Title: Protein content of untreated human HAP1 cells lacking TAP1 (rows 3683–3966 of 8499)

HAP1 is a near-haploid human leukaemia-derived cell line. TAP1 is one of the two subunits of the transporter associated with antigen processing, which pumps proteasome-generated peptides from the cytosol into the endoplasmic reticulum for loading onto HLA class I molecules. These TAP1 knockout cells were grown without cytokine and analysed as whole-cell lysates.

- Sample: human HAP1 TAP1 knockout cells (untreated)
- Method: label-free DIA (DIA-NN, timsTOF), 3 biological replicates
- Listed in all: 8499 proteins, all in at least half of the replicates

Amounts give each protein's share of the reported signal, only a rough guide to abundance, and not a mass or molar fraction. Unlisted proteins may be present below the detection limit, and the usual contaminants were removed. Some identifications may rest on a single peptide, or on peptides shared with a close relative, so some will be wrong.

Rank,Symbol,Name,Amount (ppm)
3683,QPCTL,Glutaminyl-peptide cyclotransferase-like protein,49
3684,ABHD12,Lysophosphatidylserine lipase ABHD12,48
3685,NR2F6,Nuclear receptor subfamily 2 group F member 6,48
3686,SLC4A7,Sodium bicarbonate cotransporter 3,48
3687,AUH,"Methylglutaconyl-CoA hydratase, mitochondrial",48
3688,NAAA,N-acylethanolamine-hydrolyzing acid amidase,48
3689,PPP2R1B,Serine/threonine-protein phosphatase 2A 65 kDa regulatory subunit A beta isoform,48
3690,GOLGA3,Golgin subfamily A member 3,48
3691,POM121,Nuclear envelope pore membrane protein POM 121,48
3692,STAT5B,Signal transducer and activator of transcription 5B,48
3693,MCL1,Induced myeloid leukemia cell differentiation protein Mcl-1,48
3694,C12orf57,Protein C10,48
3695,ATP2C1,Calcium-transporting ATPase type 2C member 1,48
3696,FAM20B,Glycosaminoglycan xylosylkinase,48
3697,DHPS,Deoxyhypusine synthase,48
3698,VPS28,Vacuolar protein sorting-associated protein 28 homolog,48
3699,PAPOLG,Poly(A) polymerase gamma,48
3700,SLC39A6,Zinc transporter ZIP6,48
3701,DYRK1A,Dual specificity tyrosine-phosphorylation-regulated kinase 1A,48
3702,LIN7C,Protein lin-7 homolog C,48
3703,ANK3,Ankyrin-3,48
3704,UNC119,Protein unc-119 homolog A,48
3705,CDC42BPA,Serine/threonine-protein kinase MRCK alpha,48
3706,NCAPG2,Condensin-2 complex subunit G2,48
3707,CHD7,Chromodomain-helicase-DNA-binding protein 7,48
3708,PTP4A1,Protein tyrosine phosphatase type IVA 1,48
3709,ILK,Scaffold protein ILK,48
3710,C4A,Complement C4-A,48
3711,USP24,Ubiquitin carboxyl-terminal hydrolase 24,48
3712,AMOT,Angiomotin,48
3713,WDR73,Integrator complex assembly factor WDR73,48
3714,SLC16A3,Monocarboxylate transporter 4,48
3715,KIF16B,Kinesin-like protein KIF16B,48
3716,ZDHHC13,Palmitoyltransferase ZDHHC13,48
3717,ERF,ETS domain-containing transcription factor ERF,48
3718,SNX9,Sorting nexin-9,48
3719,CTDP1,RNA polymerase II subunit A C-terminal domain phosphatase,48
3720,MRPL44,Large ribosomal subunit protein mL44,48
3721,KLHDC4,Kelch domain-containing protein 4,48
3722,LIMD1,LIM domain-containing protein 1,48
3723,NEMP1,Nuclear envelope integral membrane protein 1,48
3724,GPRASP2,G-protein coupled receptor-associated sorting protein 2,48
3725,CD99,CD99 antigen,48
3726,GDPD1,Lysophospholipase D GDPD1,48
3727,SMG1,Serine/threonine-protein kinase SMG1,48
3728,COQ9,"Ubiquinone biosynthesis protein COQ9, mitochondrial",48
3729,TRIM2,Tripartite motif-containing protein 2,48
3730,DYM,Dymeclin,48
3731,FBXO7,F-box only protein 7,48
3732,DCUN1D1,DCN1-like protein 1,48
3733,TUBGCP3,Gamma-tubulin complex component 3,48
3734,HLA-H,"Putative HLA class I histocompatibility antigen, alpha chain H",48
3735,GLMN,Glomulin,48
3736,FARP1,"FERM, ARHGEF and pleckstrin domain-containing protein 1",48
3737,GTPBP3,"5-taurinomethyluridine-[tRNA] synthase subunit GTPB3, mitochondrial",48
3738,CWC15,Spliceosome-associated protein CWC15 homolog,48
3739,BTAF1,TATA-binding protein-associated factor 172,48
3740,MED14,Mediator of RNA polymerase II transcription subunit 14,48
3741,LEMD3,Inner nuclear membrane protein Man1,48
3742,VPS33A,Vacuolar protein sorting-associated protein 33A,48
3743,MRGBP,MRG/MORF4L-binding protein,48
3744,FN3KRP,Ketosamine-3-kinase,48
3745,SIRT1,NAD-dependent protein deacetylase sirtuin-1,48
3746,ERCC3,General transcription and DNA repair factor IIH helicase/translocase subunit XPB,47
3747,TMEM109,Voltage-gated monoatomic cation channel TMEM109,47
3748,LSR,Lipolysis-stimulated lipoprotein receptor,47
3749,MRPS12,Small ribosomal subunit protein uS12m,47
3750,TUT4,Terminal uridylyltransferase 4,47
3751,GBE1,"1,4-alpha-glucan-branching enzyme",47
3752,PRORP,Mitochondrial ribonuclease P catalytic subunit,47
3753,CCZ1B/CCZ1,Vacuolar fusion protein CCZ1 homolog B,47
3754,RAD1,Cell cycle checkpoint protein RAD1,47
3755,DCP2,m7GpppN-mRNA hydrolase,47
3756,ITGA5,Integrin alpha-5,47
3757,CORO1A,Coronin-1A,47
3758,EXOC1,Exocyst complex component 1,47
3759,SPOUT1,28S rRNA (uridine-N(3))-methyltransferase,47
3760,MMGT1,ER membrane protein complex subunit 5,47
3761,ATP6V1C1,V-type proton ATPase subunit C 1,47
3762,USP28,Ubiquitin carboxyl-terminal hydrolase 28,47
3763,NQO2,Ribosyldihydronicotinamide dehydrogenase [quinone],47
3764,ZMYND8,MYND-type zinc finger-containing chromatin reader ZMYND8,47
3765,DGUOK,"Deoxyguanosine kinase, mitochondrial",47
3766,CAAP1,Caspase activity and apoptosis inhibitor 1,47
3767,MSTO1,Protein misato homolog 1,47
3768,TOM1,Target of Myb1 membrane trafficking protein,47
3769,MELK,Maternal embryonic leucine zipper kinase,47
3770,GM2A,Ganglioside GM2 activator,47
3771,USF2,Upstream stimulatory factor 2,47
3772,EIPR1,EARP and GARP complex-interacting protein 1,47
3773,DPCD,Protein DPCD,47
3774,FBXL18,F-box/LRR-repeat protein 18,47
3775,ALG10/ALG10B,"Dol-P-Glc:Glc(2)Man(9)GlcNAc(2)-PP-Dol alpha-1,2-glucosyltransferase",47
3776,NAA35,"N-alpha-acetyltransferase 35, NatC auxiliary subunit",47
3777,PCCB,"Propionyl-CoA carboxylase beta chain, mitochondrial",47
3778,CEP43,Centrosomal protein 43,47
3779,AAR2,Protein AAR2 homolog,47
3780,PVR,Poliovirus receptor,47
3781,RAB33B,Ras-related protein Rab-33B,47
3782,DAB2IP,Disabled homolog 2-interacting protein,47
3783,MRPL46,Large ribosomal subunit protein mL46,47
3784,POMP,Proteasome maturation protein,47
3785,CNOT7,CCR4-NOT transcription complex subunit 7,47
3786,BUB1,Mitotic checkpoint serine/threonine-protein kinase BUB1,47
3787,NAPG,Gamma-soluble NSF attachment protein,47
3788,CEP55,Centrosomal protein of 55 kDa,47
3789,VPS53,Vacuolar protein sorting-associated protein 53 homolog,47
3790,PLEKHG3,Pleckstrin homology domain-containing family G member 3,47
3791,GPAA1,GPI-anchor transamidase component GPAA1,47
3792,DOHH,Deoxyhypusine hydroxylase,47
3793,RPS6KA1,Ribosomal protein S6 kinase alpha-1,47
3794,CADM1,Cell adhesion molecule 1,47
3795,FASTKD5,"FAST kinase domain-containing protein 5, mitochondrial",47
3796,PUDP,Pseudouridine-5'-phosphatase,47
3797,PRSS12,Neurotrypsin,47
3798,VCPIP1,Deubiquitinating protein VCPIP1,47
3799,TMED2,Transmembrane emp24 domain-containing protein 2,47
3800,SLC30A1,Proton-coupled zinc antiporter SLC30A1,47
3801,PUM2,Pumilio homolog 2,47
3802,ABT1,Activator of basal transcription 1,47
3803,ACYP1,Acylphosphatase-1,47
3804,CUL7,Cullin-7,47
3805,EIF1AD,Probable RNA-binding protein EIF1AD,47
3806,ZFPL1,Zinc finger protein-like 1,47
3807,SLC9A6,Sodium/hydrogen exchanger 6,47
3808,MAP3K20,Mitogen-activated protein kinase kinase kinase 20,47
3809,MRPL20,Large ribosomal subunit protein bL20m,47
3810,INTS4,Integrator complex subunit 4,47
3811,CENPM,Centromere protein M,47
3812,COG6,Conserved oligomeric Golgi complex subunit 6,47
3813,LACTB,"Serine beta-lactamase-like protein LACTB, mitochondrial",46
3814,FARP2,"FERM, ARHGEF and pleckstrin domain-containing protein 2",46
3815,MGME1,Mitochondrial genome maintenance exonuclease 1,46
3816,TUBB1,Tubulin beta-1 chain,46
3817,CREB1,Cyclic AMP-responsive element-binding protein 1,46
3818,IFRD2,Interferon-related developmental regulator 2,46
3819,SOS1,Son of sevenless homolog 1,46
3820,SNCA,Alpha-synuclein,46
3821,EDRF1,Erythroid differentiation-related factor 1,46
3822,UBAP1,Ubiquitin-associated protein 1,46
3823,PARP4,Protein mono-ADP-ribosyltransferase PARP4,46
3824,ELOVL5,Very long chain fatty acid elongase 5,46
3825,MVK,Mevalonate kinase,46
3826,JTB,Protein JTB,46
3827,GPN1,GPN-loop GTPase 1,46
3828,FAM114A2,Protein FAM114A2,46
3829,GTSE1,G2 and S phase-expressed protein 1,46
3830,DENND10,DENN domain-containing protein 10,46
3831,WFS1,Wolframin,46
3832,TRIM32,E3 ubiquitin-protein ligase TRIM32,46
3833,FGFR1,Fibroblast growth factor receptor 1,46
3834,CEMIP2,Cell surface hyaluronidase CEMIP2,46
3835,EML3,Echinoderm microtubule-associated protein-like 3,46
3836,DNAJB4,DnaJ homolog subfamily B member 4,46
3837,VRK3,Serine/threonine-protein kinase VRK3,46
3838,SHOC2,Leucine-rich repeat protein SHOC-2,46
3839,SRXN1,Sulfiredoxin-1,46
3840,NUMB,Protein numb homolog,46
3841,SRCAP,Helicase SRCAP,46
3842,MTMR1,Phosphatidylinositol-3-phosphate phosphatase MTMR1,46
3843,HSPA13,Heat shock 70 kDa protein 13,46
3844,CLCN7,H(+)/Cl(-) exchange transporter 7,46
3845,TERF2IP,Telomeric repeat-binding factor 2-interacting protein 1,46
3846,NCOR1,Nuclear receptor corepressor 1,46
3847,EP300,Histone acetyltransferase p300,46
3848,SMC6,Structural maintenance of chromosomes protein 6,46
3849,STX5,Syntaxin-5,46
3850,FOCAD,Focadhesin,46
3851,STXBP3,Syntaxin-binding protein 3,46
3852,TAF4,Transcription initiation factor TFIID subunit 4,46
3853,SAP130,Histone deacetylase complex subunit SAP130,46
3854,RPF1,Ribosome production factor 1,46
3855,ARFIP2,Arfaptin-2,46
3856,HSD17B8,(3R)-3-hydroxyacyl-CoA dehydrogenase,46
3857,DUSP3,Dual specificity protein phosphatase 3,46
3858,COA1,Cytochrome c oxidase assembly factor 1 homolog,46
3859,TMEM201,Transmembrane protein 201,46
3860,FBXW9,F-box/WD repeat-containing protein 9,46
3861,TRIP4,Activating signal cointegrator 1,46
3862,EP400,E1A-binding protein p400,46
3863,VPS36,Vacuolar protein-sorting-associated protein 36,46
3864,NPC1,NPC intracellular cholesterol transporter 1,46
3865,CCNL2,Cyclin-L2,46
3866,PI4KA,Phosphatidylinositol 4-kinase alpha,46
3867,RAB12,Ras-related protein Rab-12,46
3868,ATP6V0A1,V-type proton ATPase 116 kDa subunit a 1,46
3869,RNF213,E3 ubiquitin-protein ligase RNF213,46
3870,SREK1,Splicing regulatory glutamine/lysine-rich protein 1,45
3871,KIF5C,Kinesin heavy chain isoform 5C,45
3872,BIN1,Myc box-dependent-interacting protein 1,45
3873,MYO1E,Unconventional myosin-Ie,45
3874,NAA30,N-alpha-acetyltransferase 30,45
3875,SETDB1,Histone-lysine N-methyltransferase SETDB1,45
3876,BAIAP2L1,BAR/IMD domain-containing adapter protein 2-like 1,45
3877,XPO4,Exportin-4,45
3878,FBXO6,F-box only protein 6,45
3879,SEPTIN10,Septin-10,45
3880,MRPL10,Large ribosomal subunit protein uL10m,45
3881,PLEKHF2,Pleckstrin homology domain-containing family F member 2,45
3882,GTF2E1,General transcription factor IIE subunit 1,45
3883,KDM2B,Lysine-specific demethylase 2B,45
3884,NEK7,Serine/threonine-protein kinase Nek7,45
3885,NFKB2,Nuclear factor NF-kappa-B p100 subunit,45
3886,MRPS11,Small ribosomal subunit protein uS11m,45
3887,REL,Proto-oncogene c-Rel,45
3888,SDHC,"Succinate dehydrogenase cytochrome b560 subunit, mitochondrial",45
3889,OARD1,ADP-ribose glycohydrolase OARD1,45
3890,OTUD6B,Deubiquitinase OTUD6B,45
3891,RCC1L,RCC1-like G exchanging factor-like protein,45
3892,TP53BP2,Apoptosis-stimulating of p53 protein 2,45
3893,CAMK2G,Calcium/calmodulin-dependent protein kinase type II subunit gamma,45
3894,AGAP1,"Arf-GAP with GTPase, ANK repeat and PH domain-containing protein 1",45
3895,NOL8,Nucleolar protein 8,45
3896,CEP85,Centrosomal protein of 85 kDa,45
3897,PCID2,PCI domain-containing protein 2,45
3898,SCLY,Selenocysteine lyase,45
3899,PPP6R2,Serine/threonine-protein phosphatase 6 regulatory subunit 2,45
3900,PDF,"Peptide deformylase, mitochondrial",45
3901,CBX8,Chromobox protein homolog 8,45
3902,CHML,Rab proteins geranylgeranyltransferase component A 2,45
3903,ATF7IP,Activating transcription factor 7-interacting protein 1,45
3904,NSD1,"Histone-lysine N-methyltransferase, H3 lysine-36 specific",45
3905,TANC2,Protein TANC2,45
3906,NT5DC3,5'-nucleotidase domain-containing protein 3,45
3907,GAA,Lysosomal alpha-glucosidase,45
3908,PTPN12,Tyrosine-protein phosphatase non-receptor type 12,45
3909,VPS72,Vacuolar protein sorting-associated protein 72 homolog,45
3910,GFM2,"Ribosome-releasing factor 2, mitochondrial",45
3911,RBBP9,Serine hydrolase RBBP9,45
3912,MAPKAPK5,MAP kinase-activated protein kinase 5,45
3913,ERLIN1,Erlin-1,45
3914,NDE1,Nuclear distribution protein nudE homolog 1,45
3915,TDRKH,Tudor and KH domain-containing protein,45
3916,PBX2,Pre-B-cell leukemia transcription factor 2,45
3917,KDM5C,Lysine-specific demethylase 5C,45
3918,SRFBP1,Serum response factor-binding protein 1,45
3919,FTL,Ferritin light chain,45
3920,COG5,Conserved oligomeric Golgi complex subunit 5,45
3921,SMG6,Telomerase-binding protein EST1A,45
3922,AAK1,AP2-associated protein kinase 1,45
3923,THAP11,THAP domain-containing protein 11,45
3924,CSTF2T,Cleavage stimulation factor subunit 2 tau variant,45
3925,EZH2,Histone-lysine N-methyltransferase EZH2,45
3926,AK4,"Adenylate kinase 4, mitochondrial",45
3927,RALGAPB,Ral GTPase-activating protein subunit beta,45
3928,RBMS1,"RNA-binding motif, single-stranded-interacting protein 1",45
3929,PPFIA1,Liprin-alpha-1,45
3930,SLC25A20,Mitochondrial carnitine/acylcarnitine carrier protein,45
3931,EPB41L5,Band 4.1-like protein 5,45
3932,NOA1,Nitric oxide-associated protein 1,44
3933,RBBP6,E3 ubiquitin-protein ligase RBBP6,44
3934,XXYLT1,Xyloside xylosyltransferase 1,44
3935,GLB1L2,Beta-galactosidase-1-like protein 2,44
3936,TCF20,Transcription factor 20,44
3937,CRIPT,Cysteine-rich PDZ-binding protein,44
3938,PREPL,Prolyl endopeptidase-like,44
3939,DST,Dystonin,44
3940,POLR3E,DNA-directed RNA polymerase III subunit RPC5,44
3941,PTPRG,Receptor-type tyrosine-protein phosphatase gamma,44
3942,EXOC3,Exocyst complex component 3,44
3943,MED18,Mediator of RNA polymerase II transcription subunit 18,44
3944,MAN2B1,Lysosomal alpha-mannosidase,44
3945,GTF2H3,General transcription factor IIH subunit 3,44
3946,PCBD2,Pterin-4-alpha-carbinolamine dehydratase 2,44
3947,IGSF3,Immunoglobulin superfamily member 3,44
3948,ISCU,Iron-sulfur cluster assembly enzyme ISCU,44
3949,OSBPL3,Oxysterol-binding protein-related protein 3,44
3950,NUF2,Kinetochore protein Nuf2,44
3951,PLCD1,"1-phosphatidylinositol 4,5-bisphosphate phosphodiesterase delta-1",44
3952,HMG20A,High mobility group protein 20A,44
3953,PKMYT1,Membrane-associated tyrosine- and threonine-specific cdc2-inhibitory kinase,44
3954,TRMT5,tRNA (guanine(37)-N(1))-methyltransferase,44
3955,RABGAP1,Rab GTPase-activating protein 1,44
3956,VPS26B,Vacuolar protein sorting-associated protein 26B,44
3957,PARVB,Beta-parvin,44
3958,TWSG1,Twisted gastrulation protein homolog 1,44
3959,SCAF11,Protein SCAF11,44
3960,ANKRD50,Ankyrin repeat domain-containing protein 50,44
3961,TGS1,Trimethylguanosine synthase,44
3962,MAPRE3,Microtubule-associated protein RP/EB family member 3,44
3963,TAF6,Transcription initiation factor TFIID subunit 6,44
3964,ATG2B,Autophagy-related protein 2 homolog B,44
3965,ROCK1,Rho-associated protein kinase 1,44
3966,TBC1D9,TBC1 domain family member 9,44